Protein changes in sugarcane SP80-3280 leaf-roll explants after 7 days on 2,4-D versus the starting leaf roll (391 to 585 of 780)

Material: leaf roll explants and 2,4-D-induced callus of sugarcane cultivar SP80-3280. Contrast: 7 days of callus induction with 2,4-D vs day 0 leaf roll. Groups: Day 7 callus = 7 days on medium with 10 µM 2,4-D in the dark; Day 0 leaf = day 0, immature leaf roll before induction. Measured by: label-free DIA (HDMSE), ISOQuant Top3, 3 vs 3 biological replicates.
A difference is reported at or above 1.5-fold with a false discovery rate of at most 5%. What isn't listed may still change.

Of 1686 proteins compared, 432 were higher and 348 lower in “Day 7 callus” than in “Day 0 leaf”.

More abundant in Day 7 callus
Sspon.08G0013440-3D (pyrophosphate-energized vacuolar membrane proton pump): 2.6-fold, 3/3 agree; Sspon.01G0012810-4D (3-oxo-Delta(4,5)-steroid 5-beta-reductase): 2.6-fold, 3/3 agree; Sspon.06G0020440-1B (RNA-binding protein 1-like): 2.6-fold, 3/3 agree; Sspon.07G0027610-1B (cysteine protease XCP2-like): 2.5-fold, 3/3 agree; Sspon.01G0009840-1A (nucleolar protein NOP56-like protein): 2.5-fold, 3/3 agree; Sspon.06G0007610-1A (bifunctional aspartokinase/homoserine dehydrogenase 1, chloroplastic): 2.5-fold, 3/3 agree; Sspon.07G0012320-1A (phospholipase A1-II 7-like): 2.5-fold, 3/3 agree; Sspon.01G0025300-1A (hemiasterlin resistant protein 1-like): 2.5-fold, 3/3 agree; Sspon.01G0013420-2B (glutathione S-transferase L2, chloroplastic-like): 2.5-fold, 3/3 agree; Sspon.03G0008560-2B (DNA repair helicase XPB1): 2.5-fold, 3/3 agree; Sspon.04G0013370-1A (ubiquitin-conjugating enzyme E2 variant 1C): 2.5-fold, 3/3 agree; Sspon.02G0026050-4D (Glutamate--glyoxylate aminotransferase 1): 2.5-fold, 3/3 agree; Sspon.06G0014000-2B (protein transport protein Sec24-like CEF): 2.5-fold, 3/3 agree; Sspon.05G0001560-1A (Leucine--tRNA ligase, cytoplasmic): 2.5-fold, 3/3 agree; Sspon.04G0004650-2B (enhancer of mRNA-decapping protein 4): 2.5-fold, 3/3 agree; Sspon.01G0028570-1A (aspartate-semialdehyde dehydrogenase): 2.5-fold, 3/3 agree; Sspon.03G0010130-1P (ketol-acid reductoisomerase, chloroplastic): 2.5-fold, 3/3 agree; Sspon.01G0019170-3C (nucleolin 2-like): 2.5-fold, 3/3 agree; Sspon.07G0012540-4D (importin subunit alpha-1b): 2.5-fold, 3/3 agree; Sspon.04G0032390-2D (eukaryotic translation initiation factor 2A isoform X1): 2.4-fold, 3/3 agree; Sspon.07G0012330-1A (peroxidase): 2.4-fold, 3/3 agree; Sspon.03G0004220-1A (cysteine proteinase inhibitor): 2.4-fold, 3/3 agree; Sspon.05G0030840-1C (peroxisomal (S)-2-hydroxy-acid oxidase GLO3): 2.4-fold, 3/3 agree; Sspon.08G0005280-1A (heterogeneous nuclear ribonucleoprotein 1): 2.4-fold, 3/3 agree; Sspon.08G0004920-1A (plasma membrane ATPase 4-like isoform X1): 2.4-fold, 3/3 agree; Sspon.04G0018430-2B (eukaryotic translation initiation factor 5): 2.4-fold, 3/3 agree; Sspon.01G0019170-1A (nucleolin 2-like): 2.4-fold, 3/3 agree; Sspon.01G0036320-1B (allene oxide synthase 2): 2.4-fold, 3/3 agree; Sspon.03G0009580-1P (eukaryotic translation initiation factor 3 subunit D-like): 2.3-fold, 3/3 agree.
Sspon.05G0006640-1A (salutaridine reductase-like): 2.3-fold, 3/3 agree; Sspon.01G0021320-1T (heat shock 70 kDa protein, mitochondrial-like): 2.3-fold, 3/3 agree; Sspon.07G0011900-1A (transketolase, chloroplastic): 2.3-fold, 3/3 agree; Sspon.06G0001930-1A (phenylalanine--tRNA ligase beta subunit, cytoplasmic): 2.3-fold, 3/3 agree; Sspon.06G0011250-1A (tyrosyl-tRNA synthetase): 2.3-fold, 3/3 agree; Sspon.08G0013730-2B (ribonucleoside-diphosphate reductase large subunit): 2.3-fold, 3/3 agree; Sspon.07G0002670-1P (guanine nucleotide-binding protein subunit beta-like protein A): 2.3-fold, 3/3 agree; Sspon.08G0021490-1B (asparagine synthetase [glutamine-hydrolyzing] 2): 2.3-fold, 3/3 agree; Sspon.05G0005600-1T (probable phospholipid hydroperoxide glutathione peroxidase 6, mitochondrial): 2.3-fold, 3/3 agree; Sspon.01G0029600-1A (ferredoxin--NADP reductase, root isozyme, chloroplastic): 2.2-fold, 3/3 agree; Sspon.01G0009220-3P (peroxidase 70): 2.2-fold, 3/3 agree; Sspon.07G0014260-3D (glutamate--cysteine ligase A, chloroplastic): 2.2-fold, 3/3 agree; Sspon.05G0013180-1A (eukaryotic translation initiation factor 3 subunit H): 2.2-fold, 3/3 agree; Sspon.04G0026340-1B (26S proteasome regulatory subunit 7A): 2.2-fold, 3/3 agree; Sspon.01G0013400-1A (probable glutathione S-transferase GSTU6): 2.2-fold, 3/3 agree; Sspon.08G0023270-1B (pleckstrin homology domain containing, family A): 2.2-fold, 3/3 agree; Sspon.02G0024210-3C (IAP-like protein 1): 2.2-fold, 3/3 agree; Sspon.06G0002680-1A (sulfite oxidase): 2.2-fold, 3/3 agree; Sspon.04G0012290-3C (fructose-bisphosphate aldolase 1, cytoplasmic): 2.2-fold, 3/3 agree; Sspon.03G0027260-1P (6-phosphogluconate dehydrogenase, decarboxylating 1): 2.2-fold, 3/3 agree; Sspon.01G0008890-2B (2,3-bisphosphoglycerate-independent phosphoglycerate mutase-like): 2.2-fold, 3/3 agree; Sspon.08G0010420-2B (ketose-bisphosphate aldolase class-II family protein): 2.2-fold, 3/3 agree; Sspon.02G0045790-2C (Retrovirus-related Pol polyprotein LINE-1): 2.2-fold, 3/3 agree; Sspon.02G0022290-3C (histone-lysine N-methyltransferase, H3 lysine-9 specific SUVH1-like): 2.2-fold, 3/3 agree; Sspon.06G0013850-2B (SKP1-like protein 1): 2.2-fold, 3/3 agree; Sspon.04G0029160-2C (Spliceosome-associated protein 130 A-like): 2.2-fold, 3/3 agree; Sspon.01G0018000-1A (GDP-mannose 3,5-epimerase 1): 2.2-fold, 3/3 agree; Sspon.08G0022540-2C (sucrose synthase 1): 2.2-fold, 3/3 agree; Sspon.03G0013410-2B (ubiquitin carboxyl-terminal hydrolase 6): 2.2-fold, 3/3 agree.
Sspon.02G0000460-1A (ubiquitin-activating enzyme E1 3 isoform X2): 2.1-fold, 3/3 agree; Sspon.01G0016840-1A (phosphoenolpyruvate carboxykinase (ATP)): 2.1-fold, 3/3 agree; Sspon.04G0021790-1B (glutathione reductase, cytosolic): 2.1-fold, 3/3 agree; Sspon.03G0031160-2C (3-hydroxyisobutyryl-CoA hydrolase-like protein 5): 2.1-fold, 3/3 agree; Sspon.07G0011900-2B (transketolase, chloroplastic): 2.1-fold, 3/3 agree; Sspon.02G0032530-1A (ATPase 11, plasma membrane-type): 2.1-fold, 3/3 agree; Sspon.06G0021590-1B (malate dehydrogenase, chloroplastic-like): 2.1-fold, 3/3 agree; Sspon.03G0012910-1A (carbamoyl-phosphate synthase large chain, chloroplastic): 2.1-fold, 3/3 agree; Sspon.03G0024710-2B (eukaryotic translation initiation factor 3 subunit L-like): 2.1-fold, 3/3 agree; Sspon.05G0039820-1D (ribose-5-phosphate isomerase): 2.1-fold, 3/3 agree; Sspon.04G0011260-2B (acetyl-coenzyme A synthetase, chloroplastic/glyoxysomal-like): 2.1-fold, 3/3 agree; Sspon.03G0044930-1D (cell division cycle 5-like protein): 2.1-fold, 3/3 agree; Sspon.03G0022570-1A (acyl transferase 9): 2.1-fold, 3/3 agree; Sspon.03G0019150-1A (eukaryotic translation initiation factor 3 subunit A): 2.1-fold, 3/3 agree; Sspon.04G0001370-3D (pyrophosphate-energized vacuolar membrane proton pump-like): 2.1-fold, 3/3 agree; Sspon.08G0015940-3D (GDP-mannose 4,6 dehydratase 1-like): 2-fold, 3/3 agree; Sspon.02G0026110-1A (probable pyridoxal 5'-phosphate synthase subunit PDX1.1): 2-fold, 3/3 agree; Sspon.05G0007780-3D (eukaryotic translation initiation factor-like): 2-fold, 3/3 agree; Sspon.06G0009700-1A (Nucleolin 1): 2-fold, 3/3 agree; Sspon.04G0021150-1A (SKP1-like protein 1): 2-fold, 3/3 agree; Sspon.08G0022540-3D (sucrose synthase 1): 2-fold, 3/3 agree; Sspon.07G0000580-3C (DEAD-box ATP-dependent RNA helicase 15-like isoform X2): 2-fold, 3/3 agree; Sspon.03G0013410-1A (ubiquitin carboxyl-terminal hydrolase 6): 2-fold, 3/3 agree; Sspon.01G0028910-2B (glucose-6-phosphate isomerase, cytosolic): 2-fold, 3/3 agree; Sspon.07G0017060-2P (2-isopropylmalate synthase A): 2-fold, 3/3 agree; Sspon.07G0027630-2D (cytochrome b5): 2-fold, 3/3 agree; Sspon.02G0011960-1A (Complex of Hsp90 N-terminal and Sgt1 CS domain): 2-fold, 3/3 agree; Sspon.04G0002780-1A (presequence protease 1, chloroplastic/mitochondrial): 2-fold, 3/3 agree; Sspon.06G0012470-1A (succinate dehydrogenase [ubiquinone] iron-sulfur subunit 1, mitochondrial isoform X1): 2-fold, 3/3 agree.
Sspon.03G0029970-1P (vegetative incompatibility protein HET-E-1-like): 2-fold, 3/3 agree; Sspon.04G0000320-1A (probable mediator of RNA polymerase II transcription subunit 36b): 1.9-fold, 3/3 agree; Sspon.06G0018940-2C (Linoleate 9S-lipoxygenase 2): 1.9-fold, 3/3 agree; Sspon.04G0004330-3D (aldehyde dehydrogenase2): 1.9-fold, 3/3 agree; Sspon.02G0002500-1A (DExH-box ATP-dependent RNA helicase DExH12): 1.9-fold, 3/3 agree; Sspon.06G0003940-1A (Probable L-ascorbate peroxidase 4, peroxisomal): 1.9-fold, 3/3 agree; Sspon.06G0009970-3D (putative glucose-6-phosphate translocator): 1.9-fold, 3/3 agree; Sspon.01G0036530-1P (ABC transporter E family member 2): 1.9-fold, 3/3 agree; Sspon.03G0000790-2C (fructose-bisphosphate aldolase, cytoplasmic isozyme): 1.9-fold, 3/3 agree; Sspon.08G0016530-2B (Serine/threonine-protein phosphatase 2A 65 kDa regulatory subunit A beta isoform): 1.9-fold, 3/3 agree.

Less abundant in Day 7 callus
Sspon.01G0030800-1A (predicted protein): 2.2-fold, 3/3 agree; Sspon.01G0000250-1A (cortical cell-delineating protein precursor): 2.2-fold, 3/3 agree; Sspon.01G0026830-1A (probable inactive receptor kinase RLK902): 2.2-fold, 3/3 agree; Sspon.06G0024090-1B (external alternative NAD(P)H-ubiquinone oxidoreductase B2, mitochondrial-like): 2.2-fold, 3/3 agree; Sspon.01G0005550-3D (ADP-ribosylation factor-like protein 8a): 2.2-fold, 3/3 agree; Sspon.05G0025490-2C (probable plastid-lipid-associated protein 2, chloroplastic): 2.2-fold, 3/3 agree; Sspon.01G0037570-1B (methyl-CpG-binding domain-containing protein 11): 2.2-fold, 3/3 agree; Sspon.05G0007380-1A (Grx_C2.2 - glutaredoxin subgroup I): 2.2-fold, 3/3 agree; Sspon.05G0010080-3C (PLAT domain-containing protein 3-like): 2.2-fold, 3/3 agree; Sspon.06G0007590-1T (glucose-1-phosphate adenylyltransferase small subunit, chloroplastic/amyloplastic): 2.2-fold, 3/3 agree; Sspon.03G0039930-1P (histone H2B.11): 2.2-fold, 3/3 agree; Sspon.03G0024840-3C (40S ribosomal protein S15a-1-like): 2.2-fold, 3/3 agree; Sspon.07G0006570-1A (Uracil phosphoribosyltransferase): 2.2-fold, 3/3 agree; Sspon.07G0015750-2C (subtilisin-chymotrypsin inhibitor-2B): 2.2-fold, 3/3 agree; Sspon.01G0008860-2B (ricin B-like lectin R40G2): 2.2-fold, 3/3 agree; Sspon.05G0018140-1A (Dirigent protein 21): 2.1-fold, 3/3 agree; Sspon.04G0004750-2B (aspartyl protease family protein At5g10770-like): 2.1-fold, 3/3 agree; Sspon.03G0009670-1A (aspartic proteinase oryzasin-1-like): 2.1-fold, 3/3 agree; Sspon.03G0004650-1A (alpha-glucan phosphorylase, H isozyme): 2.1-fold, 3/3 agree; Sspon.07G0032490-2D (USP family protein): 2.1-fold, 3/3 agree; Sspon.01G0006740-1A (40S ribosomal protein S3a): 2.1-fold, 3/3 agree; Sspon.02G0053370-2D (methyl-CpG-binding domain-containing protein 11-like): 2.1-fold, 3/3 agree; Sspon.06G0002420-3C (ras-related protein RABA5c-like): 2.1-fold, 3/3 agree; Sspon.07G0002960-1A (DNAJ heat shock N-terminal domain-containing protein): 2.1-fold, 3/3 agree; Sspon.04G0010990-2B (glyoxylate/succinic semialdehyde reductase 1): 2.1-fold, 3/3 agree.
Sspon.02G0034090-1P (40S ribosomal protein S3-1): 2.1-fold, 3/3 agree; Sspon.04G0035120-1D (probable voltage-gated potassium channel subunit beta): 2.1-fold, 3/3 agree; Sspon.01G0040790-2C (Protein SRG1): 2.1-fold, 3/3 agree; Sspon.07G0018170-2B (non-specific lipid-transfer protein 3-like): 2.1-fold, 3/3 agree; Sspon.08G0024530-1B (OB-fold nucleic acid binding domain containing protein): 2.1-fold, 3/3 agree; Sspon.02G0004240-1A (MFP1 attachment factor 1): 2.1-fold, 3/3 agree; Sspon.07G0010360-2B (ruBisCO large subunit-binding protein subunit alpha, chloroplastic): 2-fold, 3/3 agree; Sspon.03G0032470-2C (probable aldo-keto reductase 1): 2-fold, 3/3 agree; Sspon.01G0038060-1B (hydroxyacylglutathione hydrolase cytoplasmic): 2-fold, 3/3 agree; Sspon.08G0009020-3D (protein adenylyltransferase SelO-like): 2-fold, 3/3 agree; Sspon.02G0019440-1A (aquaporin PIP2-1): 2-fold, 3/3 agree; Sspon.07G0024170-2C (Protein RETICULATA-RELATED 4, chloroplastic): 2-fold, 3/3 agree; Sspon.01G0047800-1B (calreticulin-like): 2-fold, 3/3 agree; Sspon.01G0042010-1P (probable NADH dehydrogenase [ubiquinone] 1 alpha subcomplex subunit 5, mitochondrial): 2-fold, 3/3 agree; Sspon.07G0018110-4D (probable chalcone--flavonone isomerase 3): 2-fold, 3/3 agree; Sspon.01G0001800-1A (NADH dehydrogenase [ubiquinone] 1 beta subcomplex subunit 7): 2-fold, 3/3 agree; Sspon.06G0003790-1P (RHOMBOID-like protein 2): 2-fold, 3/3 agree; Sspon.02G0023390-2P (60S ribosomal protein L4-1): 2-fold, 3/3 agree; Sspon.02G0009630-1A (probable 6-phosphogluconolactonase 4, chloroplastic): 2-fold, 3/3 agree; Sspon.01G0006300-2B (glucan endo-1,3-beta-glucosidase 3): 2-fold, 3/3 agree; Sspon.07G0018610-1A (glycine dehydrogenase (decarboxylating), mitochondrial-like): 2-fold, 3/3 agree; Sspon.01G0013660-2B (monosaccharide-sensing protein 2-like): 1.9-fold, 3/3 agree; Sspon.05G0029720-1B (RNA-binding protein FUS): 1.9-fold, 3/3 agree; Sspon.03G0016970-2B (peroxiredoxin-2F, mitochondrial): 1.9-fold, 3/3 agree; Sspon.04G0014460-2B (peroxidase P7-like): 1.9-fold, 3/3 agree.
Sspon.02G0006060-2B (beta-amylase): 1.9-fold, 3/3 agree; Sspon.03G0038400-1C (cytochrome b5): 1.9-fold, 3/3 agree; Sspon.06G0024440-1B (probable calcium-binding protein CML7): 1.9-fold, 3/3 agree; Sspon.02G0006030-3C (probable histone H2A.2): 1.9-fold, 3/3 agree; Sspon.04G0018380-1A (phosphatase 2C 59): 1.9-fold, 3/3 agree; Sspon.01G0009830-2B (superoxide dismutase): 1.9-fold, 3/3 agree; Sspon.07G0027200-1B (enoyl-[acyl-carrier-protein] reductase): 1.9-fold, 3/3 agree; Sspon.01G0020890-1A (membrane steroid-binding protein 1-like): 1.9-fold, 3/3 agree; Sspon.02G0013930-1A (heat shock 70 kDa protein, mitochondrial): 1.9-fold, 3/3 agree; Sspon.01G0020930-2B (NAD-dependent malic enzyme 59 kDa isoform, mitochondrial): 1.9-fold, 3/3 agree; Sspon.04G0009480-1A (ras-related protein Rab-2-B-like): 1.9-fold, 3/3 agree; Sspon.06G0006290-3D (betaine aldehyde dehydrogenase 2): 1.9-fold, 3/3 agree; Sspon.02G0046580-2D (xylose isomerase): 1.9-fold, 3/3 agree; Sspon.06G0001370-1A (fasciclin-like arabinogalactan protein 7): 1.9-fold, 3/3 agree; Sspon.02G0022190-1A (nitrile-specifier protein 5): 1.9-fold, 3/3 agree; Sspon.04G0021530-2C (replication protein A 32 kDa subunit A-like): 1.9-fold, 3/3 agree; Sspon.02G0013900-1A (aldehyde dehydrogenase family 7 member A1): 1.8-fold, 3/3 agree; Sspon.02G0029050-4D (osmotin-like protein): 1.8-fold, 3/3 agree; Sspon.01G0062290-1D (DNA-directed RNA polymerases II, IV and V subunit 8B-like): 1.8-fold, 3/3 agree; Sspon.04G0003150-1A (PLAT domain-containing protein 3-like): 1.8-fold, 3/3 agree; Sspon.01G0039450-1B (branched-chain-amino-acid aminotransferase-like protein 1): 1.8-fold, 3/3 agree; Sspon.03G0021100-2C (Serine carboxypeptidase-like 27): 1.8-fold, 3/3 agree; Sspon.05G0020680-3P (probable apyrase 3): 1.8-fold, 3/3 agree; Sspon.04G0018980-1A (Probable ATP synthase 24 kDa subunit, mitochondrial): 1.8-fold, 3/3 agree; Sspon.04G0030010-2C (translationally-controlled tumor protein): 1.8-fold, 3/3 agree.
Sspon.03G0009080-1A (Glutamate synthase 1): 1.8-fold, 3/3 agree; Sspon.01G0035440-1B (NADH dehydrogenase [ubiquinone] 1 alpha subcomplex subunit 13-B): 1.8-fold, 3/3 agree; Sspon.07G0003890-1A (mitochondrial-processing peptidase subunit alpha-like): 1.8-fold, 3/3 agree; Sspon.01G0028580-1A (upstream activation factor subunit UAF30): 1.8-fold, 3/3 agree; Sspon.02G0012750-2B (Coatomer subunit zeta-2): 1.8-fold, 3/3 agree; Sspon.08G0011020-1A (probable fructokinase-6, chloroplastic): 1.8-fold, 3/3 agree; Sspon.05G0022470-1B (beta-D-xylosidase 4): 1.8-fold, 3/3 agree; Sspon.02G0016540-1A (ras-related protein RABA1f): 1.8-fold, 3/3 agree; Sspon.01G0052010-1C (heat shock cognate 70 kDa protein-like): 1.7-fold, 3/3 agree; Sspon.06G0003910-1A (proteasome subunit alpha type-7-A): 1.7-fold, 3/3 agree; Sspon.05G0011080-3C (ultraviolet-B receptor UVR8): 1.7-fold, 3/3 agree; Sspon.01G0025930-3C (beta-glucosidase 7): 1.7-fold, 3/3 agree; Sspon.01G0048350-1B (predicted protein): 1.7-fold, 3/3 agree; Sspon.04G0015030-2B (aminopeptidase M1-A): 1.7-fold, 3/3 agree; Sspon.02G0048990-1C (ferredoxin-2, mitochondrial): 1.7-fold, 3/3 agree; Sspon.01G0037280-2C (V-type proton ATPase subunit a3): 1.7-fold, 3/3 agree; Sspon.06G0014650-3D (putative alpha-mannosidase): 1.7-fold, 3/3 agree; Sspon.04G0005220-1A (ATP synthase subunit O, mitochondrial): 1.7-fold, 3/3 agree; Sspon.06G0011180-1A (Aldolase superfamily protein): 1.7-fold, 3/3 agree; Sspon.06G0001460-1A: 1.7-fold, 3/3 agree; Sspon.07G0011360-1P (Stem 28 kDa glycoprotein precursor): 1.7-fold, 3/3 agree; Sspon.03G0024960-3D (Geranylgeranyl transferase type-2 subunit alpha 1): 1.7-fold, 3/3 agree; Sspon.06G0010700-1A (acyl-CoA-binding protein): 1.7-fold, 3/3 agree.